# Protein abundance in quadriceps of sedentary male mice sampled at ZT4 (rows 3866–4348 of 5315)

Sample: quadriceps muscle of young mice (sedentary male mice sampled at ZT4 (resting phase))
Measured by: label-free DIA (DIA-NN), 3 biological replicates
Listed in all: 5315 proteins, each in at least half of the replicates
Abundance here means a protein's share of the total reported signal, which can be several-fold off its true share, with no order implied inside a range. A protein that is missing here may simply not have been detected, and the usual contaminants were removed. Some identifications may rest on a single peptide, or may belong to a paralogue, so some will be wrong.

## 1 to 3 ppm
gene_name	accession	protein
5031439G07Rik	B1APX2	RIKEN cDNA 5031439G07 gene
5730455P16Rik	A0PJK9	Protein Njmu-R1
Abcd4	O89016	Lysosomal cobalamin transporter ABCD4
Abhd6	Q8R2Y0	Monoacylglycerol lipase ABHD6
Ablim3	Q69ZX8	Actin-binding LIM protein 3
Acbd5	E9QNH7	Acyl-CoA-binding domain-containing protein 5
Acp2	P24638	Lysosomal acid phosphatase
Adam17	Q9Z0F8	Disintegrin and metalloproteinase domain-containing protein 17
Adgrf5	G5E8Q8	Adhesion G protein-coupled receptor F5
Afg2b	A0A7N9VSG0	ATPase family gene 2 protein homolog B
Agap3	Q8VHH5	Arf-GAP with GTPase, ANK repeat and PH domain-containing protein 3
Agbl1	Q09M05	Cytosolic carboxypeptidase 4
Akr1b8	P45377	Aldose reductase-related protein 2
Aldh16a1	Q571I9	Aldehyde dehydrogenase family 16 member A1
Aldoc	P05063	Fructose-bisphosphate aldolase C
Alg11	Q3TZM9	GDP-Man:Man(3)GlcNAc(2)-PP-Dol alpha-1,2-mannosyltransferase
Alox5ap	P30355	Arachidonate 5-lipoxygenase-activating protein
Alpk2	Q91ZB0	Alpha-protein kinase 2
Alpl	P09242	Alkaline phosphatase, tissue-nonspecific isozyme
Amdhd2	Q8JZV7	N-acetylglucosamine-6-phosphate deacetylase
Amfr	Q9R049	E3 ubiquitin-protein ligase AMFR
Anapc13	Q8R034	Anaphase-promoting complex subunit 13
Anapc4	Q91W96	Anaphase-promoting complex subunit 4
Ankfy1	Q810B6	Rabankyrin-5
Ankhd1	E9PUR0	Ankyrin repeat and KH domain containing 1
Ap4b1	Q9WV76	AP-4 complex subunit beta-1
Ap4e1	Q80V94	AP-4 complex subunit epsilon-1
Ap4m1	Q9JKC7	AP-4 complex subunit mu-1
Ap4s1	Q9WVL1	AP-4 complex subunit sigma-1
Aplp2	Q3UDL6	Amyloid beta precursor like protein 2
App	P12023	Amyloid-beta precursor protein
Araf	P04627	Serine/threonine-protein kinase A-Raf
Arhgap12	S4R221	Rho GTPase-activating protein 12
Armc10	Q9D0L7	Armadillo repeat-containing protein 10
Armc8	G3X920	Armadillo repeat-containing protein 8
Arpin	Q9D0A3	Arpin
Asb6	Q91ZU1	Ankyrin repeat and SOCS box protein 6
Ascc1	Q9D8Z1	Activating signal cointegrator 1 complex subunit 1
Ascc2	Q91WR3	Activating signal cointegrator 1 complex subunit 2
Atg101	Q9D8Z6	Autophagy-related protein 101
Atp1b4	Q99ME6	Protein ATP1B4
Atp2b3	Q0VF55	Calcium-transporting ATPase
Aven	Q9D9K3	Cell death regulator Aven
B3glct	Q8BHT6	Beta-1,3-glucosyltransferase
B9VU57	B9VU57	Fv1 gammaretrovirus restriction factor
Bclaf1	Q8K019	Bcl-2-associated transcription factor 1
Birc2	Q62210	Baculoviral IAP repeat-containing protein 2
Bod1	Q5SQY2	Biorientation of chromosomes in cell division protein 1
Brap	Q99MP8	BRCA1-associated protein
Bst2	Q8R2Q8	Bone marrow stromal antigen 2
C1qb	P14106	Complement C1q subcomponent subunit B
Cacna2d2	Q6PHS9	Voltage-dependent calcium channel subunit alpha-2/delta-2
Calcrl	Q9R1W5	Calcitonin gene-related peptide type 1 receptor
Cask	O70589	Peripheral plasma membrane protein CASK
Cd248	Q91V98	Endosialin
Cd300lg	Q1ERP8	CMRF35-like molecule 9
Cd44	P15379	CD44 antigen
Cd59a	O55186	CD59A glycoprotein
Cdc123	Q8CII2	Translation initiation factor eIF2 assembly protein
Cdip1	Q9DB75	Cell death-inducing p53-target protein 1
Cep170	Q6A065	Centrosomal protein of 170 kDa
Chchd4	Q8VEA4	Mitochondrial intermembrane space import and assembly protein 40
Chmp7	Q8R1T1	Charged multivesicular body protein 7
Chtop	Q9CY57	Chromatin target of PRMT1 protein
Ciao1	Q99KN2	Probable cytosolic iron-sulfur protein assembly protein CIAO1
Ciao2a	Q9DCL2	Cytosolic iron-sulfur assembly component 2A
Cirbp	P60824	Cold-inducible RNA-binding protein
Cmtr1	A0A3Q4EHZ1	Cap-specific mRNA (nucleoside-2'-O-)-methyltransferase 1
Cnot1	Q6ZQ08	CCR4-NOT transcription complex subunit 1
Cnot9	Q9JKY0	CCR4-NOT transcription complex subunit 9
Cnrip1	Q5M8N0	CB1 cannabinoid receptor-interacting protein 1
Cnst	Q8CBC4	Consortin
COA4	Q8BT51	Cytochrome c oxidase assembly factor 4 homolog, mitochondrial
Coa5	Q99M07	Cytochrome c oxidase assembly factor 5
Cobll1	Q3UMF0	Cordon-bleu protein-like 1
Cog7	Q3UM29	Conserved oligomeric Golgi complex subunit 7
Col22a1	E9Q7P1	Collagen, type XXII, alpha 1
Cox11	Q6P8I6	Cytochrome c oxidase assembly protein COX11, mitochondrial
Cpb2	Q9JHH6	Carboxypeptidase B2
Cpeb4	Q7TN98	Cytoplasmic polyadenylation element-binding protein 4
Cpm	Q80V42	Carboxypeptidase M
Cpn2	Q9DBB9	Carboxypeptidase N subunit 2
Creb1	Q01147	Cyclic AMP-responsive element-binding protein 1
Crym	O54983	Ketimine reductase mu-crystallin
Csnk1e	Q9QUI3	non-specific serine/threonine protein kinase
Csrp2	P97314	Cysteine and glycine-rich protein 2
Cstf2t	Q8C7E9	Cleavage stimulation factor subunit 2 tau variant
Ctdsp1	P58466	Carboxy-terminal domain RNA polymerase II polypeptide A small phosphatase 1
Ctnnbl1	Q9CWL8	Beta-catenin-like protein 1
Ctr9	Q62018	RNA polymerase-associated protein CTR9 homolog
Ctsh	P49935	Pro-cathepsin H
Cuedc1	Q8R3V6	CUE domain-containing protein 1
Cux1	P53564	Homeobox protein cut-like 1
Cyp20a1	Q8BKE6	Cytochrome P450 20A1
Cyp2e1	Q05421	Cytochrome P450 2E1
Cystm1	Q8K353	Cysteine-rich and transmembrane domain-containing protein 1
D8Ertd738e	Q8R1F0	Leydig cell tumor 10 kDa protein homolog
Daglb	Q91WC9	Diacylglycerol lipase-beta
Dapk2	E9JGN0	non-specific serine/threonine protein kinase
Dctn5	Q9QZB9	Dynactin subunit 5
Ddrgk1	Q80WW9	DDRGK domain-containing protein 1
Ddx42	Q810A7	ATP-dependent RNA helicase DDX42
Dek	Q7TNV0	Protein DEK
Dera	Q91YP3	Deoxyribose-phosphate aldolase
Dhx36	Q8VHK9	ATP-dependent DNA/RNA helicase DHX36
Dnajb6	O54946	DnaJ homolog subfamily B member 6
Dnajc10	Q9DC23	DnaJ homolog subfamily C member 10
Dnajc16	Q80TN4	DnaJ homolog subfamily C member 16
Dnajc17	Q91WT4	DnaJ homolog subfamily C member 17
Dnajc28	Q8VCE1	DnaJ homolog subfamily C member 28
Dnm1	P39053	Dynamin-1
Dnmbp	Q6TXD4	Dynamin-binding protein
Dnph1	Q80VJ3	5-hydroxymethyl-dUMP N-hydrolase
Drp2	Q05AA6	Dystrophin-related protein 2
Dtx3l	Q3UIR3	E3 ubiquitin-protein ligase DTX3L
Dus3l	A0A0R4IZY9	tRNA-dihydrouridine(47) synthase [NAD(P)(+)]
Dym	Q8CHY3	Dymeclin
Ebf1	Q07802	Transcription factor COE1
Ecd	Q9CS74	Protein ecdysoneless homolog
Eef1akmt2	Q9D853	EEF1A lysine methyltransferase 2
Ehhadh	Q9DBM2	Peroxisomal bifunctional enzyme
Eif2d	Q61211	Eukaryotic translation initiation factor 2D
Eng	Q63961	Endoglin
Enpp3	Q6DYE8	Ectonucleotide pyrophosphatase/phosphodiesterase family member 3
Epb42	P49222	Protein 4.2
Epn2	Q5NCM7	ENTH domain-containing protein
Ergic2	Q9CR89	Endoplasmic reticulum-Golgi intermediate compartment protein 2
Ergic3	Q9CQE7	Endoplasmic reticulum-Golgi intermediate compartment protein 3
Erh	P84089	Enhancer of rudimentary homolog
Erlec1	Q8VEH8	Endoplasmic reticulum lectin 1
Erlin1	Q91X78	Erlin-1
F12	Q80YC5	Coagulation factor XII
F13b	Q07968	Coagulation factor XIII B chain
Fam20b	Q8VCS3	Glycosaminoglycan xylosylkinase
Fam3c	Q91VU0	Protein FAM3C
Fbxo3	Q9DC63	F-box only protein 3
Fbxo7	Q3U7U3	F-box only protein 7
Fcsk	Q7TMC8	L-fucose kinase
Fer	P70451	Tyrosine-protein kinase Fer
Fip1l1	Q9D824	Pre-mRNA 3'-end-processing factor FIP1
Fmnl1	Q9JL26	Formin-like protein 1
Focad	A2AKG8	Focadhesin
Foxred1	Q3TQB2	FAD-dependent oxidoreductase domain-containing protein 1
Fry	E9Q8I9	Protein furry homolog
Gabarapl1	Q8R3R8	Gamma-aminobutyric acid receptor-associated protein-like 1
Galk1	Q9R0N0	Galactokinase
Galnt2	Q6PB93	Polypeptide N-acetylgalactosaminyltransferase 2
Gatb	Q99JT1	Glutamyl-tRNA(Gln) amidotransferase subunit B, mitochondrial
Gatd1	Q8BFQ8	Glutamine amidotransferase-like class 1 domain-containing protein 1
Gbp6	A0A0G2JDV3	Guanylate-binding protein 6
Gdpgp1	Q3TLS3	GDP-D-glucose phosphorylase 1
Gfpt1	P47856	Glutamine--fructose-6-phosphate aminotransferase [isomerizing] 1
Gltp	Q9JL62	Glycolipid transfer protein
Gm17949	A0A1B0GRV7	Predicted gene, 17949
Gm45837	F7D3W5	Phosphodiesterase
Gnao1	P18872	Guanine nucleotide-binding protein G(o) subunit alpha
Gnpnat1	Q9JK38	Glucosamine 6-phosphate N-acetyltransferase
Golph3	Q9CRA5	Golgi phosphoprotein 3
Gpat3	Q8C0N2	Glycerol-3-phosphate acyltransferase 3
Gpat4	Q8K2C8	Glycerol-3-phosphate acyltransferase 4
Gpld1	O70362	Phosphatidylinositol-glycan-specific phospholipase D
Gpr180	Q8BPS4	Integral membrane protein GPR180
Grb10	Q60760	Growth factor receptor-bound protein 10
Grk2	Q99MK8	Beta-adrenergic receptor kinase 1
Gypc	Q78HU7	Glycophorin-C
Hbb-bh0/Hbb-bh1	P04443	Hemoglobin subunit beta-H0
Hdac1	O09106	Histone deacetylase 1
Hdac6	Q9Z2V5	Protein deacetylase HDAC6
Hdhd3	Q9CYW4	Haloacid dehalogenase-like hydrolase domain-containing protein 3
Heatr3	Q8BQM4	HEAT repeat-containing protein 3
Heatr5a	Q5PRF0	HEAT repeat-containing protein 5A
Hebp1	Q9R257	Heme-binding protein 1
Hectd3	Q3U487	E3 ubiquitin-protein ligase HECTD3
Hemk2	Q6SKR2	Methyltransferase HEMK2
Hgh1	Q8C3I8	Protein HGH1 homolog
Hmgcs1	Q8JZK9	Hydroxymethylglutaryl-CoA synthase, cytoplasmic
Homer2	Q9QWW1	Homer protein homolog 2
Hp	Q61646	Haptoglobin
Hsd11b1	P50172	11-beta-hydroxysteroid dehydrogenase 1
Hspa13	Q8BM72	Heat shock 70 kDa protein 13
Iah1	Q9DB29	Isoamyl acetate-hydrolyzing esterase 1 homolog
Idi1	P58044	Isopentenyl-diphosphate Delta-isomerase 1
Ifi205a	Q8CGE8	Interferon-activable protein 205-A
Ifi30	Q9ESY9	Gamma-interferon-inducible lysosomal thiol reductase
Ifi35	Q9D8C4	Interferon-induced 35 kDa protein homolog
Igfbp7	A0A5E1	Insulin-like growth factor-binding protein 7
Iigp1	Q9QZ85	Interferon-inducible GTPase 1
Ikbkg	O88522	NF-kappa-B essential modulator
Ilkap	Q8R0F6	Integrin-linked kinase-associated serine/threonine phosphatase 2C
Impdh1	P50096	Inosine-5'-monophosphate dehydrogenase 1
Ipo11	Q8K2V6	Importin-11
Iqgap2	Q3UQ44	Ras GTPase-activating-like protein IQGAP2
Iqsec1	Q8R0S2	IQ motif and SEC7 domain-containing protein 1
Irak1	B1AUW6	Interleukin-1 receptor-associated kinase 1
Irf3	P70671	Interferon regulatory factor 3
Irgm2	A0A140LIF8	Immunity-related GTPase family M protein 2
Irs1	P35569	Insulin receptor substrate 1
Islr	Q6GU68	Immunoglobulin superfamily containing leucine-rich repeat protein
Isoc2b	Q9DCC7	Isochorismatase domain-containing protein 2B
Itfg2	Q91WI7	KICSTOR complex protein ITFG2
Itga5	P11688	Integrin alpha-5
Itgb6	Q9Z0T9	Integrin beta-6
Kalrn	A2CG49	Kalirin
Kcnc1	P15388	Voltage-gated potassium channel KCNC1
Kctd15	Q8K0E1	BTB/POZ domain-containing protein KCTD15
Kif13b	A0A286YCV9	Kinesin family member 13B
Kifbp	Q6ZPU9	KIF-binding protein
Klhl30	Q8C3F7	Kelch-like protein 30
L3hypdh	Q9CXA2	Trans-L-3-hydroxyproline dehydratase
Ldah	Q8BVA5	Lipid droplet-associated hydrolase
Lgals8	Q9JL15	Galectin-8
Lgals9	O08573	Galectin-9
Limd1	Q9QXD8	LIM domain-containing protein 1
Lims2	Q91XD2	LIM and senescent cell antigen-like-containing domain protein 2
Lipt2	Q9D009	Octanoyl-[acyl-carrier-protein]:protein N-octanoyltransferase LIPT2, mitochondrial
Lonp2	Q9DBN5	Lon protease homolog 2, peroxisomal
Lrsam1	Q80ZI6	E3 ubiquitin-protein ligase LRSAM1
Ltn1	Q6A009	E3 ubiquitin-protein ligase listerin
Luc7l3	Q5SUF2	Luc7-like protein 3
Lxn	P70202	Latexin
Ly6e	Q64253	Lymphocyte antigen 6E
Macroh2a2	Q8CCK0	Core histone macro-H2A.2
Meak7	Q8K0P3	MTOR-associated protein MEAK7
Mef2d	Q63943	Myocyte-specific enhancer factor 2D
Mgl2	Q8JZN1	Macrophage galactose N-acetyl-galactosamine specific lectin 2
Mical1	Q8VDP3	[F-actin]-monooxygenase MICAL1
Mink1	Q9JM52	Misshapen-like kinase 1
Mios	Q8VE19	GATOR2 complex protein MIOS
Mkln1	O89050	Muskelin
Mme	Q61391	Neprilysin
Mmrn2	A6H6E2	Multimerin-2
Mndal	D0QMC3	Myeloid cell nuclear differentiation antigen-like protein
Mon1a	Q6PDG8	Vacuolar fusion protein MON1 homolog A
Mpp3	Q6XE40	Membrane associated guanylate kinase-like protein
Mrc2	Q64449	C-type mannose receptor 2
Mrm1	Q99J25	rRNA methyltransferase 1, mitochondrial
Mrpl32	Q9DCI9	Large ribosomal subunit protein bL32m
Mrpl47	Q8K2Y7	Large ribosomal subunit protein uL29m
Mrps10	Q80ZK0	Small ribosomal subunit protein uS10m
Mta2	Q9R190	Metastasis-associated protein MTA2
Mtg1	Q8R2R6	Mitochondrial ribosome-associated GTPase 1
Mtmr1	Q9Z2C4	Phosphatidylinositol-3-phosphate phosphatase MTMR1
Mtmr3	Q8K296	Phosphatidylinositol-3,5-bisphosphate 3-phosphatase MTMR3
Mup17	B5X0G2	Major urinary protein 17
Mvb12b	Q6KAU4	Multivesicular body subunit 12B
Myef2	Q8C854	Myelin expression factor 2
Myo6	E9PVU0	Unconventional myosin-VI
Naa30	Q8CES0	N-alpha-acetyltransferase 30
Nabp2	E9Q1I2	Nucleic acid binding protein 2
Ncbp2as2	A0A0J9YTR2	Ncbp2 antisense 2 (head to head)
Nckipsd	Q9ESJ4	NCK-interacting protein with SH3 domain
Ncstn	P57716	Nicastrin
Ndrg3	Q9QYF9	Protein NDRG3
Nfkb1	P25799	Nuclear factor NF-kappa-B p105 subunit
Nfyc	P70353	Nuclear transcription factor Y subunit gamma
Nisch	Q80TM9	Nischarin
Nme3	Q9WV85	Nucleoside diphosphate kinase 3
Nmral1	Q8K2T1	NmrA-like family domain-containing protein 1
Noa1	Q9JJG9	Nitric oxide-associated protein 1
Nolc1	E9Q5C9	Nucleolar and coiled-body phosphoprotein 1
Nop2	E9QN31	Nucleolar protein 1
Nr3c1	P06537	Glucocorticoid receptor
Nras	P08556	GTPase NRas
Nrbf2	Q8VCQ3	Nuclear receptor-binding factor 2
Nsun4	Q9CZ57	5-cytosine rRNA methyltransferase NSUN4
Nucb2	P81117	Nucleobindin-2
Nucks1	Q80XU3	Nuclear ubiquitous casein and cyclin-dependent kinase substrate 1
Nudt15	Q8BG93	Nucleotide triphosphate diphosphatase NUDT15
Nudt5	Q9JKX6	ADP-sugar pyrophosphatase
Nufip2	Q5F2E7	FMR1-interacting protein NUFIP2
Numb	Q9QZS3	Protein numb homolog
Nup107	Q8BH74	Nuclear pore complex protein Nup107
Nup153	E9Q3G8	Nuclear pore complex protein Nup153
Nup35	Q8R4R6	Nucleoporin NUP35
Nxf1	Q99JX7	Nuclear RNA export factor 1
Orc4	O88708	Origin recognition complex subunit 4
Osbpl8	B9EJ86	Oxysterol-binding protein-related protein 8
Otulin	Q3UCV8	Ubiquitin thioesterase otulin
Pacs1	Q8K212	Phosphofurin acidic cluster sorting protein 1
Palm	Q9Z0P4	Paralemmin-1
Parl	Q5XJY4	Presenilin-associated rhomboid-like protein, mitochondrial
Parva	Q9EPC1	Alpha-parvin
Pet117	P0DJF2	Protein PET117 homolog, mitochondrial
Pex12	Q8VC48	Peroxisome assembly protein 12
Pex16	Q91XC9	Peroxisomal membrane protein PEX16
Pex39	Q9D727	Peroxisomal biogenesis factor 39
Pfkfb3	A2AUP3	6-phosphofructo-2-kinase/fructose-2,6-biphosphatase 3
Pfkp	Q9WUA3	ATP-dependent 6-phosphofructokinase, platelet type
Pi4k2a	Q2TBE6	Phosphatidylinositol 4-kinase type 2-alpha
Pip4p1	Q3TWL2	Type 1 phosphatidylinositol 4,5-bisphosphate 4-phosphatase
Pkig	O70139	cAMP-dependent protein kinase inhibitor gamma
Pkn1	P70268	Serine/threonine-protein kinase N1
Plcl1	Q3USB7	Inactive phospholipase C-like protein 1
Plekha2	Q9ERS5	Pleckstrin homology domain-containing family A member 2
Plekhf2	Q91WB4	Pleckstrin homology domain-containing family F member 2
Plin5	Q8BVZ1	Perilipin-5
Plod1	Q9R0E2	Procollagen-lysine,2-oxoglutarate 5-dioxygenase 1
Plod3	Q9R0E1	Multifunctional procollagen lysine hydroxylase and glycosyltransferase LH3
Plpp7	Q91WB2	Inactive phospholipid phosphatase 7
Pmp2	P24526	Myelin P2 protein
Pofut1	Q91ZW2	GDP-fucose protein O-fucosyltransferase 1
Poglut3	G5E897	Protein O-glucosyltransferase 3
Polr2a	P08775	DNA-directed RNA polymerase II subunit RPB1
Polr2c	P97760	DNA-directed RNA polymerase II subunit RPB3
Ppil3	Q9D6L8	Peptidyl-prolyl cis-trans isomerase-like 3
Ppp1r14a	Q91VC7	Protein phosphatase 1 regulatory subunit 14A
Prkar2b	P31324	cAMP-dependent protein kinase type II-beta regulatory subunit
Prmt3	Q922H1	Protein arginine N-methyltransferase 3
Prpf31	Q8CCF0	U4/U6 small nuclear ribonucleoprotein Prp31
Prrc2b	F8WHT3	Proline-rich coiled-coil 2B
Prrc2c	Q3TLH4	Protein PRRC2C
Psen1	P49769	Presenilin-1
Psip1	Q99JF8	PC4 and SFRS1-interacting protein
Ptar1	A0A494B9V8	Protein prenyltransferase alpha subunit repeat containing 1
Ptdss1	Q99LH2	Phosphatidylserine synthase 1
Ptgfrn	Q9WV91	Prostaglandin F2 receptor negative regulator
Ptk2	P34152	Focal adhesion kinase 1
Ptpn2	Q06180	Tyrosine-protein phosphatase non-receptor type 2
Ptpn3	A2ALK8	Tyrosine-protein phosphatase non-receptor type 3
Ptprc	P06800	Receptor-type tyrosine-protein phosphatase C
Pvr	Q8BVF6	Ig-like domain-containing protein
Pyroxd1	Q3TMV7	Pyridine nucleotide-disulfide oxidoreductase domain-containing protein 1
Q7M084	Q7M084	Kininogen, LMW
Q9D7E4	Q9D7E4	UPF0449 protein C19orf25 homolog
Rab23	Q9D4I9	Ras-related protein Rab-23
Rab3gap2	Q8BMG7	Rab3 GTPase-activating protein non-catalytic subunit
Rab3ip	A0A1W2P7K6	RAB3A interacting protein
Rab4a	P56371	Ras-related protein Rab-4A
Rab8b	P61028	Ras-related protein Rab-8B
Rabac1	Q9Z0S9	Prenylated Rab acceptor protein 1
Rabl3	Q9D4V7	Rab-like protein 3
Ranbp3	Q9CT10	Ran-binding protein 3
Rasa4	Q6PFQ7	Ras GTPase-activating protein 4
Rbfox2	Q8BP71	RNA binding protein fox-1 homolog 2
Rbms2	Q8VC70	RNA-binding motif, single-stranded-interacting protein 2
Rbpms	Q9WVB0	RNA-binding protein with multiple splicing
Rcc2	Q8BK67	Protein RCC2
Rela	Q04207	Transcription factor p65
Retsat	Q64FW2	All-trans-retinol 13,14-reductase
Rgcc	Q9DBX1	Regulator of cell cycle RGCC
Rhob	P62746	Rho-related GTP-binding protein RhoB
Ric8a	Q3TIR3	Chaperone Ric-8A
Riok3	Q9DBU3	Serine/threonine-protein kinase RIO3
Rnf126	Q91YL2	E3 ubiquitin-protein ligase RNF126
Rnmt	Q9D0L8	mRNA cap guanine-N(7) methyltransferase
Rp2	Q9EPK2	Protein XRP2
Rpap1	Q80TE0	RNA polymerase II-associated protein 1
Rps6ka1	P18653	Ribosomal protein S6 kinase alpha-1
Rps6ka5	Q8C050	Ribosomal protein S6 kinase alpha-5
Rsc1a1	Q9ER99	Regulatory solute carrier protein family 1 member 1
S100a16	Q9D708	Protein S100-A16
Samd4a	Q8CBY1	Protein Smaug homolog 1
Samd8	Q9DA37	Sphingomyelin synthase-related protein 1
Sap18	O55128	Histone deacetylase complex subunit SAP18
Scamp2	Q9ERN0	Secretory carrier-associated membrane protein 2
Scamp4	Q9JKV5	Secretory carrier-associated membrane protein 4
Scarb1	Q61009	Scavenger receptor class B member 1
Selenom	Q8VHC3	Selenoprotein M
Selenoo	Q9DBC0	Protein adenylyltransferase SelO, mitochondrial
Sepsecs	Q6P6M7	O-phosphoseryl-tRNA(Sec) selenium transferase
Serinc3	Q9QZI9	Serine incorporator 3
Serpinb6b	O08804	NK13
Sf3a2	G3UVU2	Splicing factor 3A subunit 2
Sfxn1	Q99JR1	Sideroflexin-1
Sgpl1	Q8R0X7	Sphingosine-1-phosphate lyase 1
Shoc2	O88520	Leucine-rich repeat protein SHOC-2
Sipa1	E9Q0Y4	Signal-induced proliferation-associated protein 1
Sirt4	Q8R216	NAD-dependent protein lipoamidase sirtuin-4, mitochondrial
Slain2	Q8CI08	SLAIN motif-containing protein 2
Slc1a5	Q3UFR4	Amino acid transporter
Slc25a13	Q9QXX4	Electrogenic aspartate/glutamate antiporter SLC25A13, mitochondrial
Slc29a1	Q9JIM1	Equilibrative nucleoside transporter 1
Slc43a1	Q8BSM7	Large neutral amino acids transporter small subunit 3
Slc7a8	Q9QXW9	Large neutral amino acids transporter small subunit 2
Smad2	Q62432	Mothers against decapentaplegic homolog 2
Smarca5	Q91ZW3	SWI/SNF-related matrix-associated actin-dependent regulator of chromatin subfamily A member 5
Smim11	Q99J19	Small integral membrane protein 11
Smim26	Q3V460	Gene model 561, (NCBI)
Smim8	Q9CQQ0	Small integral membrane protein 8
Smndc1	Q8BGT7	Survival of motor neuron-related-splicing factor 30
Smu1	Q3UKJ7	WD40 repeat-containing protein SMU1
Sntb1	Q99L88	Beta-1-syntrophin
Snupn	Q80W37	Snurportin-1
Snx17	Q8BVL3	Sorting nexin-17
Sos1	Q62245	Son of sevenless homolog 1
Sphk2	Q9JIA7	Sphingosine kinase 2
Sppl2a	Q9JJF9	Signal peptide peptidase-like 2A
Srr	Q9QZX7	Serine racemase
Srrm1	Q52KI8	Serine/arginine repetitive matrix protein 1
Srrt	Q99MR6	Serrate RNA effector molecule homolog
Srsf11	E9Q6E5	Serine and arginine-rich splicing factor 11
Ssrp1	Q08943	FACT complex subunit SSRP1
Stam	P70297	Signal transducing adapter molecule 1
Stard10	Q9JMD3	START domain-containing protein 10
Stat5a	P42230	Signal transducer and activator of transcription 5A
Stat6	P52633	Signal transducer and transcription activator 6
Stau1	A2A5R8	Double-stranded RNA-binding protein Staufen homolog 1
Stom	P54116	Stomatin
Strbp	Q91WM1	Spermatid perinuclear RNA-binding protein
Stx17	Q9D0I4	Syntaxin-17
Sumf2	Q8BPG6	Inactive C-alpha-formylglycine-generating enzyme 2
Susd2	Q9DBX3	Sushi domain-containing protein 2
Syngr2	O55101	Synaptogyrin-2
Taok1	Q5F2E8	Serine/threonine-protein kinase TAO1
Tap1	P21958	Antigen peptide transporter 1
Tax1bp3	Q9DBG9	Tax1-binding protein 3
Tbc1d24	Q3UUG6	TBC1 domain family member 24
Tbc1d7	Q9D0K0	TBC1 domain family member 7
Tbc1d9b	Q5SVR0	TBC1 domain family member 9B
Tbcc	A0A0R4J0M1	Tubulin-specific chaperone C
Tceal5	Q8CCT4	Transcription elongation factor A protein-like 5
Tcerg1	Q8CGF7	Transcription elongation regulator 1
Tcp11l2	Q8K1H7	T-complex protein 11-like protein 2
Tex2	Q6ZPJ0	Testis-expressed protein 2
Tfb1m	Q8JZM0	Dimethyladenosine transferase 1, mitochondrial
Tgfb1i1	Q62219	Transforming growth factor beta-1-induced transcript 1 protein
Thap4	Q6P3Z3	Peroxynitrite isomerase THAP4
Thumpd3	P97770	tRNA (guanine(6)-N(2))-methyltransferase THUMP3
Thyn1	Q91YJ3	Thymocyte nuclear protein 1
Tmcc3	Q8R310	Transmembrane and coiled-coil domain protein 3
Tmed3	Q78IS1	Transmembrane emp24 domain-containing protein 3
Tmem141	A2AJB2	Transmembrane protein 141
Tmem147	Q9CQG6	BOS complex subunit TMEM147
Tmem63b	Q3TWI9	Mechanosensitive cation channel TMEM63B
Tmem88	Q9D0N8	Transmembrane protein 88
Tmem9b	Q9JJR8	Transmembrane protein 9B
Tmub1	Q9JMG3	Transmembrane and ubiquitin-like domain-containing protein 1
Tnfaip2	Q61333	Tumor necrosis factor alpha-induced protein 2
Tom1l1	Q923U0	TOM1-like protein 1
Top1	Q04750	DNA topoisomerase 1
Tpbgl	Q8C013	Trophoblast glycoprotein-like
Tpd52l1	O54818	Tumor protein D53
Tpk1	Q9R0M5	Thiamine pyrophosphokinase 1
Tpmt	O55060	Thiopurine S-methyltransferase
Trabd	Q99JY4	TraB domain-containing protein
Trak1	A0A1B0GRS7	Trafficking protein, kinesin binding 1
Trappc1	Q5NCF2	Trafficking protein particle complex subunit 1
Trappc13	Q3TIR1	Trafficking protein particle complex subunit 13
Trappc2	Q9CQP2	Trafficking protein particle complex subunit 2
Trappc2b	Q8R3W2	Trafficking protein particle complex 2B
Trappc2l	Q9JME7	Trafficking protein particle complex subunit 2-like protein
Trip12	G5E870	E3 ubiquitin-protein ligase TRIP12
Tsc2	A0A2I3BPP1	Tuberin
Tsc22d4	Q9EQN3	TSC22 domain family protein 4
Tspan14	Q8QZY6	Tetraspanin-14
Tsr2	Q8C8T8	Pre-rRNA-processing protein TSR2 homolog
Tstd3	Q9D0B5	Thiosulfate sulfurtransferase/rhodanese-like domain-containing protein 3
Ttc27	Q8CD92	Tetratricopeptide repeat protein 27
Txndc15	Q6P6J9	Thioredoxin domain-containing protein 15
Ube3b	Q9ES34	Ubiquitin-protein ligase E3B
Ube4b	A0A571BD95	Ubiquitin conjugation factor E4
Ubtd2	Q6PGH0	Ubiquitin domain-containing protein 2
Uck1	P52623	Uridine-cytidine kinase 1
Uckl1	Q91YL3	Uridine-cytidine kinase-like 1
Upf3b	Q3ULL6	UPF3 regulator of nonsense transcripts homolog B (yeast)
Uqcc4	Q6RUT7	Ubiquinol-cytochrome c reductase complex assembly factor 4
Vars2	Q3U2A8	Valine--tRNA ligase, mitochondrial
Vezt	Q3ZK22	Vezatin
Vma22	Q8VE99	Vacuolar ATPase assembly protein VMA22
Vps11	Q91W86	Vacuolar protein sorting-associated protein 11 homolog
Vps13d	B1ART1	Vacuolar protein sorting 13D
Vps26c	O35075	Vacuolar protein sorting-associated protein 26C
Vps33a	Q9D2N9	Vacuolar protein sorting-associated protein 33A
Vps33b	P59016	Vacuolar protein sorting-associated protein 33B
Vps35l	Q8BWQ6	VPS35 endosomal protein-sorting factor-like
Vps39	Q8R5L3	Vam6/Vps39-like protein
Vps51	Q3UVL4	Vacuolar protein sorting-associated protein 51 homolog
Vps53	Q8CCB4	Vacuolar protein sorting-associated protein 53 homolog
Wars2	Q9CYK1	Tryptophan--tRNA ligase, mitochondrial
Wasf2	Q8BH43	Actin-binding protein WASF2
Washc5	Q8C2E7	WASH complex subunit 5
Wdr44	Q6NVE8	WD repeat-containing protein 44
Wdr5	P61965	WD repeat-containing protein 5
Wfdc1	Q9ESH5	WAP four-disulfide core domain protein 1
Wnk2	E0CYT1	non-specific serine/threonine protein kinase
Xrcc6	A0A0R4J187	X-ray repair cross-complementing protein 6
Xrn1	A0A087WQN7	5'-3' exoribonuclease 1
Ythdf1	P59326	YTH domain-containing family protein 1
Zbtb20	Q8K0L9	Zinc finger and BTB domain-containing protein 20
Zfpl1	Q9DB43	Zinc finger protein-like 1
Zhx2	Q8C0C0	Zinc fingers and homeoboxes protein 2
Znrd2	P56873	Protein ZNRD2
Zpr1	Q62384	Zinc finger protein ZPR1